## Arabidopsis thaliana DEK3, DEK domain-containing chromatin-associated protein 3

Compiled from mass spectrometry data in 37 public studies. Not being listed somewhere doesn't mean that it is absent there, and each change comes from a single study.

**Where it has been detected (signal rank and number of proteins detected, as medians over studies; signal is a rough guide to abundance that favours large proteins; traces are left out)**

- whole plant; #860 of 6500 (3 studies, 630 to 1100)
- leaf; #1200 of 3400 (4 studies, 570 to 2300)
- seed; #1500 of 4600 (2 studies, 780 to 2200)
- seedling; #1600 of 5200 (10 studies, middle half 1200 to 2200)
- embryo; #1000 of 1900 (1 study)
- leaf epidermis; #1600 of 3700 (1 study)
- root; #2100 of 6200 (4 studies, 660 to 3100)
- cell suspension culture; #2000 of 4800 (1 study)
- dry seed; #1500 of 2800 (1 study)
- cultured cells; #1700 of 3500 (3 studies, 1500 to 1800)
- leaf epidermis (Arabidopsis thaliana with Fusarium graminearum); #1800 of 3600 (1 study)
- rosette; #2300 of 4600 (2 studies, 2100 to 2400)

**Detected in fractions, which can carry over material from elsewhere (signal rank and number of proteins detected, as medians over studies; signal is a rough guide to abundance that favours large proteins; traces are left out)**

- leaf, cell wall; #60 of 2300 (1 study)
- inflorescence, nuclei-enriched extract; #390 of 3200 (1 study)
- leaf nuclei, nuclear extract; #390 of 1600 (1 study)
- seed, polysomes; #1000 of 5300 (1 study)
- seed, monosomes; #1200 of 6300 (1 study)

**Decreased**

- leaves of 5-week-old Arabidopsis thaliana Col-0 plants; 8 h high light vs normal light: 1.7× (n=4)
- roots of 15-day-old Arabidopsis thaliana seedlings; ctu2 mutant vs wild type: 1.6× (n=6)
- seeds of Arabidopsis thaliana accession Cvi-0 vs seeds of Arabidopsis thaliana accession Col-0; Cvi-0 vs Col-0, imbibed seeds, monosomal fraction: 2.5× (n=3)
- shoots of 15-day-old Arabidopsis thaliana seedlings; ctu2 mutant vs wild type: 2× (n=6)
- Arabidopsis thaliana Col-0 plants; carbon starvation vs control with carbon: 1.7× (n=4)
- Arabidopsis thaliana Col-0 plants; nitrogen starvation vs control with nitrogen: 1.7× (n=4)
- Arabidopsis thaliana plants; nitrogen starvation vs control with nitrogen, in atg5 knockout: 1.7× (n=4)
- Arabidopsis thaliana plants; carbon starvation vs control with carbon, in atg7 knockout: 2× (n=4); this study has 2 more such comparisons

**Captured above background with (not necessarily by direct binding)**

- formaldehyde-crosslinked seedlings of Arabidopsis thaliana, snRNA pull-downs with biotinylated antisense oligonucleotides; U1 snRNA pull-down vs lacZ control oligonucleotide: quantified only in U1 snRNA (n=3)
- biotin-labelled streptavidin pull-downs from transgenic Arabidopsis thaliana seedlings expressing nuclear TurboID-YFP; histone H2B-TurboID pull-down vs nuclear TurboID-YFP control: 3.2× (n=3)